**Equus caballus UDP-glucose 4-epimerase (GALE)**

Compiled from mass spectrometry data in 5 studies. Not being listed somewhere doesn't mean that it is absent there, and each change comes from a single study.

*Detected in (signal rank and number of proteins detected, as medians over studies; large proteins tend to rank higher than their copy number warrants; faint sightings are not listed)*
- articular cartilage	rank 310 of 3000 (1 study)
- myofibroblasts	rank 790 of 3200 (1 study)
- left ventricle	rank 1600 of 2700 (1 study)
- deep digital flexor tendon	rank 2300 of 3900 (1 study)
- right atrium	rank 2300 of 3900 (2 studies, 1600 to 3100)
- superficial digital flexor tendon	rank 2600 of 4600 (1 study)
- left atrium	rank 2400 of 3800 (2 studies, 1600 to 3200)

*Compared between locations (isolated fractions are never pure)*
- Equus caballus; deep digital flexor tendon vs common digital extensor tendon: 2.6× higher (n=19)
- Equus caballus; superficial digital flexor tendon vs common digital extensor tendon: 2.1× higher (n=19)